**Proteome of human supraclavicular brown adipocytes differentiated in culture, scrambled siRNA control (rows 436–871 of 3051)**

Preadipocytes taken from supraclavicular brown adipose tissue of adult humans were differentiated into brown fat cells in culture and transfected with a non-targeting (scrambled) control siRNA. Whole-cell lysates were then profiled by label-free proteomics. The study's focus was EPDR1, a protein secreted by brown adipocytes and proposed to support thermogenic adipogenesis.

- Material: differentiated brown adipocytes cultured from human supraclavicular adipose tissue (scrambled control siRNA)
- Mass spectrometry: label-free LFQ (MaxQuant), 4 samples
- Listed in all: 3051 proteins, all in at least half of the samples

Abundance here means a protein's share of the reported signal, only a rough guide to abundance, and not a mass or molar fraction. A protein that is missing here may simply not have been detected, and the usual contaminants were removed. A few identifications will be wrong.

Gene name,Protein name,Abundance (ppm)
RPS17,Small ribosomal subunit protein eS17,360
ACSL5,Long-chain-fatty-acid--CoA ligase 5,360
ARPC2,Actin-related protein 2/3 complex subunit 2,360
PLBD2,Putative phospholipase B-like 2,360
RAB11A,Ras-related protein Rab-11A,360
COL6A2,Collagen alpha-2(VI) chain,360
PDHA1,"Pyruvate dehydrogenase E1 component subunit alpha, somatic form, mitochondrial",360
RPL13,Large ribosomal subunit protein eL13,360
NDUFS1,"NADH-ubiquinone oxidoreductase 75 kDa subunit, mitochondrial",350
EIF4G1,Eukaryotic translation initiation factor 4 gamma 1,350
CCT7,T-complex protein 1 subunit eta,350
DBI,Acyl-CoA-binding protein,350
GAA,Lysosomal alpha-glucosidase,350
DDX1,ATP-dependent RNA helicase DDX1,350
EPRS1,Bifunctional glutamate/proline--tRNA ligase,340
UQCRFS1/UQCRFS1P1,"Cytochrome b-c1 complex subunit Rieske, mitochondrial",340
RPL18,Large ribosomal subunit protein eL18,340
COX5A,"Cytochrome c oxidase subunit 5A, mitochondrial",340
ASAH1,Acid ceramidase,340
CTTN,Src substrate cortactin,340
GPNMB,Transmembrane glycoprotein NMB,340
ANXA11,Annexin A11,340
RPL11,Large ribosomal subunit protein uL5,330
HNRNPL,Heterogeneous nuclear ribonucleoprotein L,330
GNB1,Guanine nucleotide-binding protein G(I)/G(S)/G(T) subunit beta-1,330
ERP29,Endoplasmic reticulum resident protein 29,330
TPM2,Tropomyosin beta chain,330
COTL1,Coactosin-like protein,330
ACADM,"Medium-chain specific acyl-CoA dehydrogenase, mitochondrial",330
HDLBP,Vigilin,330
SSB,Lupus La protein,330
ATP2A2,Sarcoplasmic/endoplasmic reticulum calcium ATPase 2,330
DPP4,Dipeptidyl peptidase 4,320
ANP32A,Acidic leucine-rich nuclear phosphoprotein 32 family member A,320
ANXA7,Annexin A7,320
PSMD1,26S proteasome non-ATPase regulatory subunit 1,320
HSPA4,Heat shock 70 kDa protein 4,320
SET/SETSIP,Protein SET,320
HMGA1,High mobility group protein HMG-I/HMG-Y,320
ARL6IP5,PRA1 family protein 3,320
RPS5,Small ribosomal subunit protein uS7,320
RAN,GTP-binding nuclear protein Ran,320
TPM4,Tropomyosin alpha-4 chain,320
GNS,N-acetylglucosamine-6-sulfatase,320
DDOST,Dolichyl-diphosphooligosaccharide--protein glycosyltransferase 48 kDa subunit,320
VDAC3,Non-selective voltage-gated ion channel VDAC3,320
MTCH2,Mitochondrial carrier homolog 2,320
DHX9,ATP-dependent RNA helicase A,320
HK1,Hexokinase-1,320
LMNB2,Lamin-B2,310
HNRNPA3,Heterogeneous nuclear ribonucleoprotein A3,310
CAPN1,Calpain-1 catalytic subunit,310
DDAH2,Putative hydrolase DDAH2,310
LMAN2,Vesicular integral-membrane protein VIP36,310
DCLK1,Serine/threonine-protein kinase DCLK1,310
ACTR1A,Alpha-centractin,310
NUTF2,Nuclear transport factor 2,310
RARS1,"Arginine--tRNA ligase, cytoplasmic",310
KTN1,Kinectin,310
PPP1CB,Serine/threonine-protein phosphatase PP1-beta catalytic subunit,310
GLRX,Glutaredoxin-1,310
YARS1,"Tyrosine--tRNA ligase, cytoplasmic",310
GRHPR,Glyoxylate reductase/hydroxypyruvate reductase,310
COPG1,Coatomer subunit gamma-1,300
MIF,Macrophage migration inhibitory factor,300
ACAT2,"Acetyl-CoA acetyltransferase, cytosolic",300
RPL9,Large ribosomal subunit protein uL6,300
MATR3,Matrin-3,300
TMEM109,Voltage-gated monoatomic cation channel TMEM109,300
GSR,"Glutathione reductase, mitochondrial",300
EEA1,Early endosome antigen 1,300
PDLIM1,PDZ and LIM domain protein 1,300
ADIRF,Adipogenesis regulatory factor,300
RPL14,Large ribosomal subunit protein eL14,290
CD36,Platelet glycoprotein 4,290
PSMA5,Proteasome subunit alpha type-5,290
APEX1,DNA repair nuclease/redox regulator APEX1,290
ABHD14B,Putative protein-lysine deacylase ABHD14B,290
BSG,Basigin,290
RPS9,Small ribosomal subunit protein uS4,290
ATP5PO,"ATP synthase peripheral stalk subunit OSCP, mitochondrial",290
DDX39B/DDX39A,Spliceosome RNA helicase DDX39B,290
TLN2,Talin-2,290
RPS16,Small ribosomal subunit protein uS9,290
SFPQ,"Splicing factor, proline- and glutamine-rich",290
BCAP31,B-cell receptor-associated protein 31,280
IARS1,"Isoleucine--tRNA ligase, cytoplasmic",280
HEXA,Beta-hexosaminidase subunit alpha,280
BANF1,Barrier-to-autointegration factor,280
RSU1,Ras suppressor protein 1,280
GLB1,Beta-galactosidase,280
VARS1,Valine--tRNA ligase,280
PSMA1,Proteasome subunit alpha type-1,280
RPS25,Small ribosomal subunit protein eS25,280
DPP7,Dipeptidyl peptidase 2,280
FDPS,Farnesyl pyrophosphate synthase,280
RPS10,,280
ATP5F1C,"ATP synthase F(1) complex subunit gamma, mitochondrial",280
SAMHD1,Deoxynucleoside triphosphate triphosphohydrolase SAMHD1,280
DBN1,Drebrin,270
ATP6V1B2,"V-type proton ATPase subunit B, brain isoform",270
AK4,"Adenylate kinase 4, mitochondrial",270
CARS1,"Cysteine--tRNA ligase, cytoplasmic",270
NDUFA4,Cytochrome c oxidase subunit NDUFA4,270
GPD2,"Glycerol-3-phosphate dehydrogenase, mitochondrial",270
NDUFS3,"NADH dehydrogenase [ubiquinone] iron-sulfur protein 3, mitochondrial",270
UBE2N/UBE2NL,Ubiquitin-conjugating enzyme E2 N,270
HNRNPM,Heterogeneous nuclear ribonucleoprotein M,270
PRXL2A,Peroxiredoxin-like 2A,270
LMNB1,Lamin-B1,270
SQOR,"Sulfide:quinone oxidoreductase, mitochondrial",270
CKMT1A,"Creatine kinase U-type, mitochondrial",270
TUBA1A/TUBA3E,Tubulin alpha-1A chain,270
SRSF3,Serine/arginine-rich splicing factor 3,270
AHCY,Adenosylhomocysteinase,270
HP1BP3,Heterochromatin protein 1-binding protein 3,270
MACROH2A1,Core histone macro-H2A.1,260
PCBP2,Poly(rC)-binding protein 2,260
ARL8A,ADP-ribosylation factor-like protein 8A,260
PABPC1,Polyadenylate-binding protein 1,260
PCK2,"Phosphoenolpyruvate carboxykinase [GTP], mitochondrial",260
PGLS,6-phosphogluconolactonase,260
SEC31A,Protein transport protein Sec31A,260
TPD52L2,Tumor protein D54,260
WARS1,"Tryptophan--tRNA ligase, cytoplasmic",260
RPL23,Large ribosomal subunit protein uL14,260
PTMA,Prothymosin alpha,260
ECHDC1,Ethylmalonyl-CoA decarboxylase,260
CD248,Endosialin,260
TNPO1,Transportin-1,260
RPS8,Small ribosomal subunit protein eS8,260
SLC25A5,ADP/ATP translocase 2,260
PRKAR2A,cAMP-dependent protein kinase type II-alpha regulatory subunit,250
DDB1,DNA damage-binding protein 1,250
RPL12,Large ribosomal subunit protein uL11,250
PGRMC1,Membrane-associated progesterone receptor component 1,250
DDT/DDTL,D-dopachrome decarboxylase,250
GNAS,Guanine nucleotide-binding protein G(s) subunit alpha isoforms short,250
IARS2,"Isoleucine--tRNA ligase, mitochondrial",250
COX4I1,"Cytochrome c oxidase subunit 4 isoform 1, mitochondrial",250
RUVBL1,RuvB-like 1,250
RAB5C,Ras-related protein Rab-5C,250
CHCHD3,MICOS complex subunit MIC19,250
MFGE8,Lactadherin,250
HNRNPUL2,Heterogeneous nuclear ribonucleoprotein U-like protein 2,250
MME,Neprilysin,250
NIBAN2,Protein Niban 2,250
CAVIN2,Caveolae-associated protein 2,250
LMAN1,Protein ERGIC-53,250
P4HA2,Prolyl 4-hydroxylase subunit alpha-2,250
EIF2S2,Eukaryotic translation initiation factor 2 subunit 2,250
NSDHL,"Sterol-4-alpha-carboxylate 3-dehydrogenase, decarboxylating",250
PPP2CB/PPP2CA,Serine/threonine-protein phosphatase 2A catalytic subunit beta isoform,250
KIF5B,Kinesin-1 heavy chain,250
PAFAH1B2,Platelet-activating factor acetylhydrolase IB subunit alpha2,240
PSMC1,26S proteasome regulatory subunit 4,240
PTGR1,Prostaglandin reductase 1,240
CNDP2,Cytosolic non-specific dipeptidase,240
PSMB2,Proteasome subunit beta type-2,240
KANK2,KN motif and ankyrin repeat domain-containing protein 2,240
P4HA1,Prolyl 4-hydroxylase subunit alpha-1,240
HIBADH,"3-hydroxyisobutyrate dehydrogenase, mitochondrial",240
SEC22B,Vesicle-trafficking protein SEC22b,240
GBA1,Lysosomal acid glucosylceramidase,240
EPB41L2,Band 4.1-like protein 2,240
NEXN,Nexilin,240
COL1A1,Collagen alpha-1(I) chain,240
CYBRD1,Plasma membrane ascorbate-dependent reductase CYBRD1,240
EIF3A,Eukaryotic translation initiation factor 3 subunit A,240
ADA,Adenosine deaminase,230
SARS1,"Serine--tRNA ligase, cytoplasmic",230
ATP5PB,"ATP synthase peripheral stalk subunit b, mitochondrial",230
DNM1L,Dynamin-1-like protein,230
RTCB,RNA-splicing ligase RtcB homolog,230
IDH3A,"Isocitrate dehydrogenase [NAD] subunit alpha, mitochondrial",230
PSMC4,26S proteasome regulatory subunit 6B,230
SUCLA2,"Succinate--CoA ligase [ADP-forming] subunit beta, mitochondrial",230
FARSB,Phenylalanine--tRNA ligase beta subunit,230
ATP1B3,Sodium/potassium-transporting ATPase subunit beta-3,230
PA2G4,Proliferation-associated protein 2G4,230
PDXK,Pyridoxal kinase,230
FBLN2,Fibulin-2,230
DCTN1,Dynactin subunit 1,230
PSMA6,Proteasome subunit alpha type-6,230
LSS,Lanosterol synthase,230
LONP1,"Lon protease homolog, mitochondrial",230
PCMT1,Protein-L-isoaspartate(D-aspartate) O-methyltransferase,230
PLEKHO2,Pleckstrin homology domain-containing family O member 2,230
PYGL,"Glycogen phosphorylase, liver form",230
MARCKS,Myristoylated alanine-rich C-kinase substrate,230
RPL23A,Large ribosomal subunit protein uL23,230
ETFDH,"Electron transfer flavoprotein-ubiquinone oxidoreductase, mitochondrial",230
COPB2,Coatomer subunit beta',220
RPS6,Small ribosomal subunit protein eS6,220
ADD1,Alpha-adducin,220
SRM,Spermidine synthase,220
CNP,"2',3'-cyclic-nucleotide 3'-phosphodiesterase",220
LTA4H,Leukotriene A-4 hydrolase,220
RPS12,Small ribosomal subunit protein eS12,220
COL1A2,Collagen alpha-2(I) chain,220
DARS1,"Aspartate--tRNA ligase, cytoplasmic",220
KHSRP,Far upstream element-binding protein 2,220
ACTR2,Actin-related protein 2,220
TWF2,Twinfilin-2,220
DDX17,Probable ATP-dependent RNA helicase DDX17,220
H2AZ2/H2AZ1,Histone H2A.V,220
ERGIC1,Endoplasmic reticulum-Golgi intermediate compartment protein 1,220
ARCN1,Coatomer subunit delta,220
PLPP3,Phospholipid phosphatase 3,220
AKR1A1,Aldo-keto reductase family 1 member A1,220
CSRP1,Cysteine and glycine-rich protein 1,220
SHMT2,"Serine hydroxymethyltransferase, mitochondrial",220
PSMD3,26S proteasome non-ATPase regulatory subunit 3,220
DYNC1I2,Cytoplasmic dynein 1 intermediate chain 2,220
SSR4,Translocon-associated protein subunit delta,220
PSMB1,Proteasome subunit beta type-1,220
LARS1,"Leucine--tRNA ligase, cytoplasmic",220
PSMD5,26S proteasome non-ATPase regulatory subunit 5,220
NOMO1/NOMO2/NOMO3,BOS complex subunit NOMO1,210
S100A13,Protein S100-A13,210
ATP5MG,"ATP synthase F(0) complex subunit g, mitochondrial",210
MMUT,"Methylmalonyl-CoA mutase, mitochondrial",210
EIF3B,Eukaryotic translation initiation factor 3 subunit B,210
CDH13,Cadherin-13,210
DCTN2,Dynactin subunit 2,210
PSMA2,Proteasome subunit alpha type-2,210
A0A1W2PNV4,Actin-related protein 2/3 complex subunit 1A,210
ATP6V1A,V-type proton ATPase catalytic subunit A,210
TMED10,Transmembrane emp24 domain-containing protein 10,210
MVD,Diphosphomevalonate decarboxylase,210
GCN1,Stalled ribosome sensor GCN1,210
FAH,Fumarylacetoacetase,210
RPL22,Large ribosomal subunit protein eL22,210
UBE2V1,Ubiquitin-conjugating enzyme E2 variant 1,210
RAB14,Ras-related protein Rab-14,210
RPL26L1/RPL26,Ribosomal protein uL24-like,210
PSMD7,26S proteasome non-ATPase regulatory subunit 7,210
EIF5B,Eukaryotic translation initiation factor 5B,210
S100A16,Protein S100-A16,210
RPS14,Small ribosomal subunit protein uS11,200
SLC25A24,Mitochondrial adenyl nucleotide antiporter SLC25A24,200
RPS11,Small ribosomal subunit protein uS17,200
PSMC3,26S proteasome regulatory subunit 6A,200
PSMD11,26S proteasome non-ATPase regulatory subunit 11,200
RNPEP,Aminopeptidase B,200
IMPDH2,Inosine-5'-monophosphate dehydrogenase 2,200
ABCB10,"ATP-binding cassette sub-family B member 10, mitochondrial",200
RPS28,Small ribosomal subunit protein eS28,200
NSF,Vesicle-fusing ATPase,200
RAB2A,Ras-related protein Rab-2A,200
SNX3,Sorting nexin-3,200
PITRM1,"Presequence protease, mitochondrial",200
SRSF1,Serine/arginine-rich splicing factor 1,200
ZYX,Zyxin,200
UQCRB,Cytochrome b-c1 complex subunit 7,200
DDX3X,ATP-dependent RNA helicase DDX3X,200
DBT,"Lipoamide acyltransferase component of branched-chain alpha-keto acid dehydrogenase complex, mitochondrial",200
PCK1,"Phosphoenolpyruvate carboxykinase, cytosolic [GTP]",190
RPS23,Small ribosomal subunit protein uS12,190
STOML2,"Stomatin-like protein 2, mitochondrial",190
CAPG,Macrophage-capping protein,190
PSME2,Proteasome activator complex subunit 2,190
PRKAR1A,cAMP-dependent protein kinase type I-alpha regulatory subunit,190
GOT1,"Aspartate aminotransferase, cytoplasmic",190
EIF3F,Eukaryotic translation initiation factor 3 subunit F,190
EIF2S3/EIF2S3B,Eukaryotic translation initiation factor 2 subunit 3,190
PSMA3,Proteasome subunit alpha type-3,190
SSBP1,"Single-stranded DNA-binding protein, mitochondrial",190
EIF4A1,Eukaryotic initiation factor 4A-I,190
CD44,CD44 antigen,190
SRI,Sorcin,190
NARS1,"Asparagine--tRNA ligase, cytoplasmic",190
RPL27A,Large ribosomal subunit protein uL15,190
ARPC4,Actin-related protein 2/3 complex subunit 4,190
RPL31,Large ribosomal subunit protein eL31,190
ATP5F1D,"ATP synthase F(1) complex subunit delta, mitochondrial",190
APOL2,Apolipoprotein L2,190
YBX1,Y-box-binding protein 1,190
RPL13A,Large ribosomal subunit protein uL13,190
MAP1A,Microtubule-associated protein 1A,190
HEBP1,Heme-binding protein 1,190
NAP1L1,Nucleosome assembly protein 1-like 1,180
RAB10,Ras-related protein Rab-10,180
TOMM70,Mitochondrial import receptor subunit TOM70,180
SUN2,SUN domain-containing protein 2,180
LAMC1,Laminin subunit gamma-1,180
PTGES3,Prostaglandin E synthase 3,180
BAG3,BAG family molecular chaperone regulator 3,180
GLO1,Lactoylglutathione lyase,180
HMGB1/HMGB1P1,High mobility group protein B1,180
PSMD13,26S proteasome non-ATPase regulatory subunit 13,180
SEC23A,Protein transport protein Sec23A,180
TPP1,Tripeptidyl-peptidase 1,180
TRIM28,Transcription intermediary factor 1-beta,180
BST1,ADP-ribosyl cyclase/cyclic ADP-ribose hydrolase 2,180
HNRNPF,Heterogeneous nuclear ribonucleoprotein F,180
SH3BGRL,Adapter SH3BGRL,180
PHPT1,14 kDa phosphohistidine phosphatase,180
PSMA4,Proteasome subunit alpha type-4,180
MXRA7,Matrix-remodeling-associated protein 7,180
ILF2,Interleukin enhancer-binding factor 2,180
RUVBL2,RuvB-like 2,180
NIT2,Omega-amidase NIT2,180
TPT1,Translationally-controlled tumor protein,180
THY1,Thy-1 membrane glycoprotein,180
PRCP,Lysosomal Pro-X carboxypeptidase,170
CD59,CD59 glycoprotein,170
RFTN1,Raftlin,170
RPL34,Large ribosomal subunit protein eL34,170
TIMM44,Mitochondrial import inner membrane translocase subunit TIM44,170
RPL5,Large ribosomal subunit protein uL18,170
CAV2,Caveolin-2,170
XPNPEP2,Xaa-Pro aminopeptidase 2,170
RANBP2,E3 SUMO-protein ligase RanBP2,170
ECI1,"Enoyl-CoA delta isomerase 1, mitochondrial",170
GPD1L,Glycerol-3-phosphate dehydrogenase 1-like protein,170
STX12,Syntaxin-12,170
NUCB1,Nucleobindin-1,170
PSMB5,Proteasome subunit beta type-5,170
ARPC3,Actin-related protein 2/3 complex subunit 3,170
HINT2,Adenosine 5'-monophosphoramidase HINT2,170
TUBB2B,Tubulin beta-2B chain,170
TFG,Protein TFG,170
PLCD1,"1-phosphatidylinositol 4,5-bisphosphate phosphodiesterase delta-1",170
SUMO2/SUMO4,Small ubiquitin-related modifier 2,170
ERP44,Endoplasmic reticulum resident protein 44,170
SNX9,Sorting nexin-9,170
RELA,Transcription factor p65,170
OLA1,Obg-like ATPase 1,170
HIBCH,"3-hydroxyisobutyryl-CoA hydrolase, mitochondrial",170
IVD,"Isovaleryl-CoA dehydrogenase, mitochondrial",160
EIF4H,Eukaryotic translation initiation factor 4H,160
LRPAP1,Alpha-2-macroglobulin receptor-associated protein,160
HARS1,"Histidine--tRNA ligase, cytoplasmic",160
EIF3L,Eukaryotic translation initiation factor 3 subunit L,160
SSR1,Translocon-associated protein subunit alpha,160
CPNE3,Copine-3,160
SUCLG1,"Succinate--CoA ligase [ADP/GDP-forming] subunit alpha, mitochondrial",160
ADD3,Gamma-adducin,160
SLC25A11,Mitochondrial 2-oxoglutarate/malate carrier protein,160
SDHB,"Succinate dehydrogenase [ubiquinone] iron-sulfur subunit, mitochondrial",160
PFKL,"ATP-dependent 6-phosphofructokinase, liver type",160
STAT1,Signal transducer and activator of transcription 1-alpha/beta,160
HLA-A,"HLA class I histocompatibility antigen, A alpha chain",160
AP2M1,AP-2 complex subunit mu,160
VAPA,Vesicle-associated membrane protein-associated protein A,160
MAPK1,Mitogen-activated protein kinase 1,160
P3H1,Prolyl 3-hydroxylase 1,160
ABCC1,Multidrug resistance-associated protein 1,160
SLC27A3,Long-chain fatty acid transport protein 3,160
COPE,Coatomer subunit epsilon,160
HEBP2,Heme-binding protein 2,160
SERPINB2,Plasminogen activator inhibitor 2,160
PSMC6,26S proteasome regulatory subunit 10B,160
PRKACA,cAMP-dependent protein kinase catalytic subunit alpha,160
CPNE1,Copine-1,160
EIF2S1,Eukaryotic translation initiation factor 2 subunit 1,160
SGSH,N-sulphoglucosamine sulphohydrolase,160
RPS26/RPS26P11,Small ribosomal subunit protein eS26,160
NUDT5,ADP-sugar pyrophosphatase,160
GOT2,"Aspartate aminotransferase, mitochondrial",160
ATP5MF,"ATP synthase F(0) complex subunit f, mitochondrial",160
XPO1,Exportin-1,160
TSN,Translin,160
CTSL,Procathepsin L,160
PSMC2,26S proteasome regulatory subunit 7,160
ARSA,Arylsulfatase A,160
CYB5R1,NADH-cytochrome b5 reductase 1,160
TUBB3,Tubulin beta-3 chain,150
LPP,Lipoma-preferred partner,150
HSPH1,Heat shock protein 105 kDa,150
RPL19,Large ribosomal subunit protein eL19,150
EPB41L3,Band 4.1-like protein 3,150
KARS1,Lysine--tRNA ligase,150
TST,Thiosulfate sulfurtransferase,150
NDUFA9,"NADH dehydrogenase [ubiquinone] 1 alpha subcomplex subunit 9, mitochondrial",150
SRPRB,Signal recognition particle receptor subunit beta,150
UFM1,Ubiquitin-fold modifier 1,150
PSAT1,Phosphoserine aminotransferase,150
ERO1A,ERO1-like protein alpha,150
CORO1B,Coronin-1B,150
NAP1L4,Nucleosome assembly protein 1-like 4,150
TRIM25,E3 ubiquitin/ISG15 ligase TRIM25,150
ADK,Adenosine kinase,150
ERLIN2,Erlin-2,150
NMT1,Glycylpeptide N-tetradecanoyltransferase 1,150
OXCT1,"Succinyl-CoA:3-ketoacid coenzyme A transferase 1, mitochondrial",150
PPIF,"Peptidyl-prolyl cis-trans isomerase F, mitochondrial",150
EMD,Emerin,150
ACADS,"Short-chain specific acyl-CoA dehydrogenase, mitochondrial",150
CNN3,Calponin-3,150
PDGFRB,Platelet-derived growth factor receptor beta,150
PALLD,Palladin,150
NDUFA10,"NADH dehydrogenase [ubiquinone] 1 alpha subcomplex subunit 10, mitochondrial",150
NONO,Non-POU domain-containing octamer-binding protein,150
ALDOC,Fructose-bisphosphate aldolase C,150
NDUFV2,"NADH dehydrogenase [ubiquinone] flavoprotein 2, mitochondrial",150
USO1,General vesicular transport factor p115,150
RAC1/RAC3/RAC2,Ras-related C3 botulinum toxin substrate 1,150
OPA1,"Dynamin-like GTPase OPA1, mitochondrial",150
ACY1,Aminoacylase-1,140
CBR3,Carbonyl reductase [NADPH] 3,140
MAT2A,S-adenosylmethionine synthase isoform type-2,140
NQO2,Ribosyldihydronicotinamide dehydrogenase [quinone],140
PSMB7,Proteasome subunit beta type-7,140
RTN3,Reticulon-3,140
PPA2,"Inorganic pyrophosphatase 2, mitochondrial",140
EMILIN2,EMILIN-2,140
FAM120A,Constitutive coactivator of PPAR-gamma-like protein 1,140
RPL18A,Large ribosomal subunit protein eL20,140
GET3,ATPase GET3,140
PNPLA2,Patatin-like phospholipase domain-containing protein 2,140
CTNNA1,Catenin alpha-1,140
RCN3,Reticulocalbin-3,140
FKBP3,Peptidyl-prolyl cis-trans isomerase FKBP3,140
HNRNPA0,Heterogeneous nuclear ribonucleoprotein A0,140
CYCS,Cytochrome c,140
TOR1AIP1,Torsin-1A-interacting protein 1,140
ALDH1A3,Retinaldehyde dehydrogenase 3,140
SPARC,SPARC,140
AKR7A2,Aflatoxin B1 aldehyde reductase member 2,140
ARPC5,Actin-related protein 2/3 complex subunit 5,140
SNX6,Sorting nexin-6,140
HNRNPR,Heterogeneous nuclear ribonucleoprotein R,140
CSE1L,Exportin-2,140
SFXN3,Sideroflexin-3,140
BIN1,Myc box-dependent-interacting protein 1,140
CLTA,Clathrin light chain A,140
ESYT2,Extended synaptotagmin-2,140
FDXR,"NADPH:adrenodoxin oxidoreductase, mitochondrial",140
SERPINB1,Leukocyte elastase inhibitor,140
SLC25A20,Mitochondrial carnitine/acylcarnitine carrier protein,140
SCRN1,Secernin-1,140
GLOD4,Glyoxalase domain-containing protein 4,140
DPYSL3,Dihydropyrimidinase-related protein 3,140
ILK,Scaffold protein ILK,140